## MRPL42 (Large ribosomal subunit protein mL42), Sus scrofa

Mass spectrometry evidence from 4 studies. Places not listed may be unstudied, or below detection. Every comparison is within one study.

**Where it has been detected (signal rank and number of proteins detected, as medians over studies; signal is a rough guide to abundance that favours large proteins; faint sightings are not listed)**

  anterior pituitary cells | no. 2500 of 6400 (1 study)
  pancreatic ductal organoids | no. 2800 of 8300 (1 study)
  liver | no. 3200 of 5600 (1 study)
  pancreas | no. 3700 of 6900 (1 study)